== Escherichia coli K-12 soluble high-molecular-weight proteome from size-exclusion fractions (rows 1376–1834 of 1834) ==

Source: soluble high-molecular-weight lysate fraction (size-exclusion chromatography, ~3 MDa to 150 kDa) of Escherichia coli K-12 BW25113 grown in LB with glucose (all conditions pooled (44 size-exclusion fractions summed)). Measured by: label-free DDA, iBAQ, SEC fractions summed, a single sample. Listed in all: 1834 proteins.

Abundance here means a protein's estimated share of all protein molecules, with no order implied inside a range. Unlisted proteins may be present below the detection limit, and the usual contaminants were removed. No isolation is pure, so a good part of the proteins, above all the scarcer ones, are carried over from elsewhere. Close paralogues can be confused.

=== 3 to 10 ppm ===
HTH-type transcriptional activator AaeR (aaeR); Glutamate-pyruvate aminotransferase AlaC (alaC); Cytoplasmic alpha-amylase (amyA); Amino-acid acetyltransferase (argA); Acetylornithine deacetylase (argE); Phospho-2-dehydro-3-deoxyheptonate aldolase, Tyr-sensitive (aroF); Valine--pyruvate aminotransferase (avtA); Outer membrane protein assembly factor BamB (bamB); Oxygen-dependent choline dehydrogenase (betA); HTH-type transcriptional regulator BetI (betI); High-affinity choline transport protein (betT); Biotin synthase (bioB); ATP-dependent dethiobiotin synthetase BioD 2 (bioD2); Vitamin B12 import ATP-binding protein BtuD (btuD); Multifunctional CCA protein (cca); Cardiolipin synthase A (clsA); Protein CreA (creA); Sigma factor-binding protein Crl (crl); Cysteine desulfurase CsdA (csdA); PF03932 family protein CutC (cutC); C4-dicarboxylate transporter DcuA (dcuA).
Cell division protein DedD (dedD); Serine endoprotease DegS (degS); Probable diguanylate cyclase DgcJ (dgcJ); Probable diguanylate cyclase DgcQ (dgcQ); D-galactonate dehydratase (dgoD); DnaA initiator-associating protein DiaA (diaA); DNA polymerase IV (dinB); Co-chaperone protein DjlA (djlA); Dipeptide transport system permease protein DppB (dppB); Thiol:disulfide interchange protein DsbD (dsbD); Evolved beta-galactosidase subunit beta (ebgC); Phosphogluconate dehydratase (edd); 2,3-dihydro-2,3-dihydroxybenzoate dehydrogenase (entA); Enterobactin synthase component B (entB); Murein hydrolase activator EnvC (envC); GTPase Era (era); Long-chain acyl-CoA thioesterase FadM (fadM); FKBP-type 16 kDa peptidyl-prolyl cis-trans isomerase (fkpB); Flagellar basal-body rod protein FlgG (flgG); RNA polymerase sigma factor FliA (fliA); Flagellar hook-associated protein 2 (fliD).
Flagellar M-ring protein (fliF); Dihydrofolate synthase/folylpolyglutamate synthase (folC); Galactose-1-phosphate uridylyltransferase (galT); Glycerate 2-kinase (garK); Guanine/hypoxanthine permease GhxP (ghxP); 1,4-alpha-glucan branching enzyme GlgB (glgB); Glycerol-3-phosphate transporter (glpT); Glutaminase 2 (glsA2); Proton/glutamate-aspartate symporter (gltP); Transcription elongation factor GreA (greA); Glutathione import ATP-binding protein GsiA (gsiA); Acid stress chaperone HdeB (hdeB); Ferrochelatase (hemH); Serine/threonine-protein kinase toxin HipA (hipA); Histidinol-phosphate aminotransferase (hisC); Imidazole glycerol phosphate synthase subunit HisF (hisF); Imidazole glycerol phosphate synthase subunit HisH (hisH); Hydrogenase-1 large chain (hyaB); Carbamoyl dehydratase HypE (hypE); Farnesyl diphosphate synthase (ispA); Voltage-gated potassium channel Kch (kch).
Sensor protein KdpD (kdpD); 3-deoxy-D-manno-octulosonate 8-phosphate phosphatase KdsC (kdsC); Murein tetrapeptide carboxypeptidase (ldcA); Lhr helicase/uracil glycosylase (lhr); Apolipoprotein N-acyltransferase (lnt); Lipoprotein-releasing system transmembrane protein LolC (lolC); LPS-assembly protein LptD (lptD); LPS-assembly lipoprotein LptE (lptE); Lipopolysaccharide export system permease protein LptF (lptF); Transcriptional regulator LsrR (lsrR); Maltose/maltodextrin transport system permease protein MalF (malF); Maltodextrin glucosidase (malZ); Mannose-6-phosphate isomerase (manA); Type IV methyl-directed restriction enzyme EcoKMcrA (mcrA); Multidrug resistance protein MdtF (mdtF); HTH-type transcriptional regulator MetR (metR); tRNA dimethylallyltransferase (miaA); Molybdenum import ATP-binding protein ModC (modC); Motility protein A (motA); Penicillin-binding protein 1A (mrcA); Penicillin-binding protein 1B (mrcB).
Mechanosensitive channel MscK (mscK); N-acetylmuramic acid 6-phosphate etherase (murQ); Adenine DNA glycosylase (mutY); L-aspartate oxidase (nadB); DNA-binding transcriptional dual regulator NagC (nagC); Putative N-acetylmannosamine-6-phosphate 2-epimerase (nanE); Respiratory nitrate reductase 1 gamma chain (narI); Nitrate/nitrite sensor protein NarX (narX); Endonuclease 8 (nei); Murein hydrolase activator NlpD (nlpD); Lipoprotein NlpE (nlpE); Anaerobic nitric oxide reductase transcription regulator NorR (norR); ADP compounds hydrolase NudE (nudE); ADP-ribose pyrophosphatase (nudF); Trehalose-6-phosphate phosphatase (otsB); Phenylacetate-coenzyme A ligase (paaK); D-alanyl-D-alanine endopeptidase (pbpG); Probable cyclic di-GMP phosphodiesterase PdeK (pdeK); Pyridoxal kinase PdxY (pdxY); Peptidase E (pepE); Pyruvate formate-lyase 1-activating enzyme (pflA).
Phosphatidylglycerophosphatase C (pgpC); Phosphate acyltransferase (plsX); Replication restart protein PriC (priC); Phage shock protein C (pspC); Protease 3 (ptrA); Phosphocarrier protein HPr (ptsH); N5-carboxyaminoimidazole ribonucleotide synthase (purK); S-adenosylmethionine:tRNA ribosyltransferase-isomerase (queA); NADPH-dependent 7-cyano-7-deazaguanine reductase (queF); HTH-type transcriptional regulator RcdA (rcdA); Probable pyridine nucleotide-disulfide oxidoreductase RclA (rclA); Phosphotransferase RcsD (rcsD); DNA repair protein RecO (recO); Recombination protein RecR (recR); dTDP-4-dehydrorhamnose 3,5-epimerase (rfbC); Ribosomal protein bS6--L-glutamate ligase (rimK); 5'-3' exoribonuclease Rnm (rnm); ECF RNA polymerase sigma-E factor (rpoE); RNA polymerase sigma factor RpoH (rpoH); Regulator of sigma-E protease RseP (rseP); Small ribosomal subunit biogenesis GTPase RsgA (rsgA).
NTE family protein RssA (rssA); Ion-translocating oxidoreductase complex subunit G (rsxG); Holliday junction branch migration complex subunit RuvB (ruvB); Succinate semialdehyde dehydrogenase [NAD(P)+] Sad (sad); Shikimate transporter (shiA); Redox-sensitive transcriptional activator SoxR (soxR); Protease 4 (sppA); Putative aminohydrolase SsnA (ssnA); Serine/threonine transporter SstT (sstT); Toxin-antitoxin biofilm protein TabA (tabA); Sec-independent protein translocase protein TatB (tatB); Tol-Pal system protein TolA (tolA); Tol-Pal system protein TolR (tolR); Trehalose-6-phosphate hydrolase (treC); tRNA pseudouridine synthase A (truA); Thioredoxin 1 (trxA); tRNA N6-adenosine threonylcarbamoyltransferase (tsaD); T-protein (tyrA); Putative uric acid sigma-54-dependent transcriptional regulator UacR (uacR); Altronate dehydratase (uxaA); Lipopolysaccharide heptosyltransferase 1 (waaC).
Probable 3-deoxy-manno-octulosonic acid transferase (waaZ); Putative glycosyltransferase WbbK (wbbK); dTDP-4-amino-4,6-dideoxygalactose transaminase (wecE); TDP-N-acetylfucosamine:lipid II N-acetylfucosaminyltransferase (wecF); UDP-N-acetyl-D-mannosaminuronic acid transferase (wecG); Uncharacterized protein YacC (yacC); Putative glutamine amidotransferase YafJ (yafJ); UPF0178 protein YaiI (yaiI); Protein/nucleic acid deglycase 3 (yajL); Uncharacterized oxidoreductase YbbO (ybbO); Mechanosensing system component YbdG (ybdG); Uncharacterized protein YbgA (ybgA); Uncharacterized protein YbhP (ybhP); Probable multidrug ABC transporter permease YbhR (ybhR); Uncharacterized protein YcgB (ycgB); UPF0509 protein YciZ (yciZ); UPF0283 membrane protein YcjF (ycjF); Uncharacterized HTH-type transcriptional regulator YcjW (ycjW); Ras-like GTPase YcjX (ycjX); Uncharacterized ABC transporter ATP-binding protein YdcT (ydcT); Protein YdhQ (ydhQ).
Uncharacterized protein YdhS (ydhS); Probable transcriptional regulatory protein YebC (yebC); Inner membrane protein YejM (yejM); 5'-deoxynucleotidase YfbR (yfbR); Phosphodiesterase YfcE (yfcE); Glutathione S-transferase YfcF (yfcF); Uncharacterized protein YfdQ (yfdQ); Uncharacterized HTH-type transcriptional regulator YfeR (yfeR); Alpha-2-macroglobulin (yfhM); Broad specificity amino-acid racemase YgeA (ygeA); Putative carbamoyltransferase YgeW (ygeW); 5-formyltetrahydrofolate cyclo-ligase (ygfA); Uncharacterized oxidoreductase YgfF (ygfF); Uncharacterized protein YgfM (ygfM); UPF0313 protein YgiQ (ygiQ); Ribonuclease toxin YhaV (yhaV); Probable ATP-binding protein YheS (yheS); Uncharacterized protein YhfZ (yhfZ); Uncharacterized oxidoreductase YhhX (yhhX); Protein YhjJ (yhjJ); Uncharacterized protein YibT (yibT).
Uncharacterized HTH-type transcriptional regulator YijO (yijO); Uncharacterized protein YjaG (yjaG); Uncharacterized Na(+)/H(+) exchanger YjcE (yjcE); Toxin YjjJ (yjjJ); Uncharacterized electron transport protein YkgF (ykgF); Uncharacterized protein YkgG (ykgG); Inner membrane protein YlaC (ylaC); Uncharacterized HTH-type transcriptional regulator YnfL (ynfL); Acetyltransferase YpeA (ypeA); Fructose-1-phosphate phosphatase YqaB (yqaB); Probable acetyl-CoA acetyltransferase (yqeF); HTH-type transcriptional regulator YqhC (yqhC); Uncharacterized protein YqiB (yqiB); Uncharacterized protein YqjK (yqjK); Zinc transport protein ZntB (zntB); Zinc uptake regulation protein (zur).

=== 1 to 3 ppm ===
p-aminobenzoyl-glutamate hydrolase subunit A (abgA); Holo-[acyl-carrier-protein] synthase (acpS); Bifunctional transcriptional activator/DNA repair enzyme Ada (ada); Alanine racemase, biosynthetic (alr); Protein AmpE (ampE); Anhydro-N-acetylmuramic acid kinase (anmK); N-succinylarginine dihydrolase (astB); Peroxiredoxin Bcp (bcp); HTH-type transcriptional repressor BdcR (bdcR); Bacterioferritin-associated ferredoxin (bfd); Adenosylmethionine-8-amino-7-oxononanoate aminotransferase (bioA); Biotin sulfoxide reductase (bisC); Corrinoid adenosyltransferase (btuR); CDP-diacylglycerol pyrophosphatase (cdh); 6-phospho-beta-glucosidase (chbF); Probable bifunctional chitinase/lysozyme (chiA); Excinuclease cho (cho); H(+)/Cl(-) exchange transporter ClcA (clcA); Nicotinate-nucleotide--dimethylbenzimidazole phosphoribosyltransferase (cobT); Prophage repressor CohE (cohE); Sensor histidine kinase CpxA (cpxA).
Clamp-binding protein CrfC (crfC); Cold shock-like protein CspC (cspC); HTH-type transcriptional regulator CynR (cynR); Peptide deformylase (def); Deoxyribose operon repressor (deoR); DNA primase (dnaG); Dipeptide and tripeptide permease A (dtpA); 1-deoxy-D-xylulose 5-phosphate reductoisomerase (dxr); Endo-type membrane-bound lytic murein transglycosylase A (emtA); D-erythrose-4-phosphate dehydrogenase (epd); Bacterial microcompartment shell protein EutM (eutM); 2,4-dienoyl-CoA reductase [(2E)-enoyl-CoA-producing] (fadH); Fructose-1,6-bisphosphatase class 1 (fbp); Formate hydrogenlyase transcriptional activator FhlA (fhlA); Ferrichrome outer membrane transporter/phage receptor (fhuA); Iron(3+)-hydroxamate import ATP-binding protein FhuC (fhuC); Cation-efflux pump FieF (fieF); Type 1 fimbriae regulatory protein FimB (fimB); Flagellar L-ring protein (flgH); Flagellar motor switch protein FliG (fliG); S-formylglutathione hydrolase FrmB (frmB).
Peptidoglycan D,D-transpeptidase FtsI (ftsI); Cell division protein FtsL (ftsL); Cell division protein FtsX (ftsX); Lactaldehyde reductase (fucO); Glycine cleavage system transcriptional repressor (gcvR); HTH-type transcriptional regulator GgaR (ggaR); Glutathione hydrolase proenzyme (ggt); Glycolate oxidase subunit GlcE (glcE); Glycogen synthase (glgA); Glycogen debranching enzyme (glgX); Glutamine-binding periplasmic protein (glnH); Glutamine transport system permease protein GlnP (glnP); Anaerobic glycerol-3-phosphate dehydrogenase subunit A (glpA); Rhomboid protease GlpG (glpG); Glycerate 3-kinase (glxK); Glucarate dehydratase-related protein (gudX); Porphobilinogen deaminase (hemC); Histidinol dehydrogenase (hisD); Type I restriction enzyme EcoKI endonuclease subunit (hsdR); Hydrogenase maturation factor HypB (hypB); Prophage integrase IntF (intF).
Prophage integrase IntZ (intZ); Lipopolysaccharide assembly protein B (lapB); Lipophilic envelope-spanning tunnel protein B (letB); Lipopolysaccharide export system protein LptC (lptC); Tetraacyldisaccharide 4'-kinase (lpxK); Diaminopimelate decarboxylase (lysA); Maltose/maltodextrin-binding periplasmic protein (malE); Glucans biosynthesis protein D (mdoD); D-galactose/methyl-galactoside binding periplasmic protein MglB (mglB); Magnesium-transporting ATPase, P-type 1 (mgtA); Intermembrane phospholipid transport system lipoprotein MlaA (mlaA); Intermembrane phospholipid transport system binding protein MlaC (mlaC); DNA-binding transcriptional repressor Mlc (mlc); HTH-type transcriptional regulator MlrA (mlrA); Endolytic murein transglycosylase (mltG); ABC transporter ATP-binding protein ModF (modF); Cell shape-determining protein MreC (mreC); Peptide methionine sulfoxide reductase MsrB (msrB); G/U mismatch-specific DNA glycosylase (mug); Glutamate racemase (murI); NAD kinase (nadK).
N-acetyl-D-glucosamine kinase (nagK); Periplasmic nitrate reductase (napA); Na(+)/H(+) antiporter NhaB (nhaB); Phosphatase NudJ (nudJ); NADH-quinone oxidoreductase subunit H (nuoH); Nucleoside permease NupC (nupC); Polyamine export protein (paeA); DNA topoisomerase 4 subunit B (parE); Protein-L-isoaspartate O-methyltransferase (pcm); 4-hydroxythreonine-4-phosphate dehydrogenase (pdxA); HTH-type transcriptional regulator PgrR (pgrR); Sensor protein PhoQ (phoQ); DNA polymerase II (polB); Intermembrane transport protein PqiB (pqiB); Intermembrane transport lipoprotein PqiC (pqiC); Ribosomal protein L11 methyltransferase (prmA); Proline-specific permease ProY (proY); 5-oxoprolinase subunit B (pxpB); Orotate phosphoribosyltransferase (pyrE); 7-cyano-7-deazaguanine synthase (queC); Regulatory ATPase RavA (ravA).
Ribonuclease BN (rbn); Ribose import binding protein RbsB (rbsB); Ribokinase (rbsK); DNA replication and repair protein RecF (recF); Glucose-1-phosphate thymidylyltransferase 2 (rffH); Crossover junction endodeoxyribonuclease RuvC (ruvC); Probable ABC transporter periplasmic-binding protein SapA (sapA); Putrescine export system ATP-binding protein SapD (sapD); Putrescine export system ATP-binding protein SapF (sapF); Protein Smg (smg); Stress response kinase A (srkA); Prophage side tail fiber protein homolog StfR (stfR); Chaperone SurA (surA); Thymidine kinase (tdk); Thiamine-monophosphate kinase (thiL); PTS system trehalose-specific EIIBC component (treB); Cytoplasmic trehalase (treF); Probable protein kinase UbiB (ubiB); Ubiquinone biosynthesis accessory factor UbiT (ubiT); Lipopolysaccharide glucosyltransferase WaaO (waaO); Lipopolysaccharide core heptose(I) kinase WaaP (waaP).
Lipopolysaccharide heptosyltransferase 3 (waaQ); UDP-N-acetylglucosamine 2-epimerase (wecB); Probable hypoxanthine oxidase XdhD (xdhD); Omega-amidase YafV (yafV); Putative HNH nuclease YajD (yajD); Uncharacterized HTH-type transcriptional regulator YbcM (ybcM); PKHD-type hydroxylase YbiX (ybiX); Uncharacterized protein YcbJ (ycbJ); Uncharacterized oxidoreductase YciK (yciK); Uncharacterized protein YcjY (ycjY); Uncharacterized acetyltransferase YdcK (ydcK); Uncharacterized zinc-type alcohol dehydrogenase-like protein YdjL (ydjL); UPF0229 protein YeaH (yeaH); Probable transporter YedE (yedE); Inner membrane protein YedI (yedI); UPF0053 protein YegH (yegH); Lipid kinase YegS (yegS); Uncharacterized Nudix hydrolase YfcD (yfcD); UPF0053 inner membrane protein YfjD (yfjD); Uncharacterized lipoprotein YgeR (ygeR); Uncharacterized protein YgeY (ygeY).
dTTP/UTP pyrophosphatase (yhdE); Putative esterase YheT (yheT); Inner membrane protein YhjD (yhjD); Probable lipoprotein YiaD (yiaD); HTH-type transcriptional regulator YidZ (yidZ); Putative inorganic phosphate export protein YjbB (yjbB); Esterase YjfP (yjfP); Probable 2-dehydro-3-deoxy-D-pentonate aldolase YjhH (yjhH); HTH-type transcriptional regulator YjiE (yjiE); Low conductance mechanosensitive channel YnaI (ynaI); Uncharacterized protein YobB (yobB); Transcriptional regulatory protein YpdB (ypdB); Uncharacterized protein YpeB (ypeB); Uncharacterized zinc-type alcohol dehydrogenase-like protein YphC (yphC); Putative membrane protein IgaA homolog (yrfF); Cell division protein ZapE (zapE).

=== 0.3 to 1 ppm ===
Putative aga operon transcriptional repressor (agaR); L-asparaginase 2 (ansB); Protein AroM (aroM); Cellulose biosynthesis protein BcsG (bcsG); Bifunctional ligase/repressor BirA (birA); Transcriptional regulatory protein BtsR (btsR); Pyruvate/proton symporter BtsT (btsT); Vitamin B12 transporter BtuB (btuB); Cardiolipin synthase C (clsC).
K(+)/H(+) antiporter NhaP2 (cvrA); Dimethyl sulfoxide reductase DmsA (dmsA); Replication restart protein DnaT (dnaT); Thiol:disulfide interchange protein DsbG (dsbG); Iron uptake system component EfeO (efeO); Enterobactin synthase component E (entE); Flagellar protein FliL (fliL); L-fuculose phosphate aldolase (fucA); Fumarate hydratase class I, anaerobic (fumB).
HTH-type transcriptional regulator GadX (gadX); Glycolate oxidase subunit GlcD (glcD); Glycolate oxidase iron-sulfur subunit (glcF); Hydroxyacylglutathione hydrolase GloB (gloB); Fructose-1,6-bisphosphatase 1 class 2 (glpX); Glutamyl-tRNA reductase (hemA); Oxygen-dependent coproporphyrinogen-III oxidase (hemF); Isoaspartyl peptidase (iaaA); 2-C-methyl-D-erythritol 4-phosphate cytidylyltransferase (ispD).
2-dehydro-3-deoxy-D-gluconate 5-dehydrogenase (kduD); Glutathione-regulated potassium-efflux system protein KefC (kefC); Low affinity potassium transport system protein Kup (kup); UDP-3-O-acyl-N-acetylglucosamine deacetylase (lpxC); UDP-2,3-diacylglucosamine hydrolase (lpxH); Protein MalY (malY); Multidrug resistance-like ATP-binding protein MdlA (mdlA); Phosphoglycerol transferase I (mdoB); Multidrug resistance protein MdtA (mdtA).
Isochorismate synthase MenF (menF); Molybdopterin-guanine dinucleotide biosynthesis adapter protein (mobB); Miniconductance mechanosensitive channel MscM (mscM); Oxalyl-CoA decarboxylase (oxc); 1,2-epoxyphenylacetyl-CoA isomerase (paaG); Aminodeoxychorismate synthase component 1 (pabB); Aminodeoxychorismate lyase (pabC); NAD-dependent dihydropyrimidine dehydrogenase subunit PreT (preT); Multiphosphoryl transfer protein 2 (ptsA).
HTH-type transcriptional regulator PunR (punR); Ribosomal RNA dihydrouridine synthase (rdsA); Single-stranded-DNA-specific exonuclease RecJ (recJ); 3,4-dihydroxy-2-butanone 4-phosphate synthase (ribB); Bifunctional riboflavin kinase/FMN adenylyltransferase (ribF); Ribosomal-protein-serine acetyltransferase (rimL); 23S rRNA (uracil(747)-C(5))-methyltransferase RlmC (rlmC); Protein nucleotidyltransferase SelO (selO); Sugar fermentation stimulation protein A (sfsA).
HTH-type transcriptional regulator SgrR (sgrR); 3-deoxy-D-manno-octulosonic acid transferase (waaA); Lipopolysaccharide core biosynthesis protein WaaS (waaS); Probable multidrug ABC transporter ATP-binding protein YbhF (ybhF); Uncharacterized protein YbiU (ybiU); Putative transport protein YbjL (ybjL); Putative NAD(P)-binding protein YbjT (ybjT); Uncharacterized NAD(P)H oxidoreductase YcaK (ycaK); Uncharacterized protein YdjY (ydjY).
Uncharacterized lipoprotein YeaY (yeaY); Uncharacterized protein YecJ (yecJ); Uncharacterized HTH-type transcriptional regulator YeiE (yeiE); Flap endonuclease Xni (ygdG); Uncharacterized protein YhfK (yhfK); Alpha-xylosidase (yicI); Sulfoquinovosidase (yihQ); Uncharacterized protein YjiN (yjiN); UPF0053 inner membrane protein YoaE (yoaE).
ABC transporter ATP-binding/permease protein YojI (yojI); Uncharacterized protein YphG (yphG); Zinc import ATP-binding protein ZnuC (znuC).

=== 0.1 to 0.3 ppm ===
Beta-barrel assembly-enhancing protease (bepA); Probable diguanylate cyclase DgcE (dgcE); Probable L,D-transpeptidase ErfK/SrfK (erfK); Macrolide export ATP-binding/permease protein MacB (macB); Peptidoglycan D,D-transpeptidase MrdA (mrdA); Free methionine-R-sulfoxide reductase (msrC); Alkaline phosphatase (phoA); Probable zinc protease PqqL (pqqL); Ribose import ATP-binding protein RbsA (rbsA); Sensor histidine kinase RcsC (rcsC); Ribonuclease D (rnd); Regulator of RpoS (rssB).
RNA 3'-terminal phosphate cyclase (rtcA); Altronate oxidoreductase (uxaB); Uncharacterized ABC transporter permease YbbP (ybbP).

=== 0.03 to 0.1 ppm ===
ATP-dependent RNA helicase HrpB (hrpB).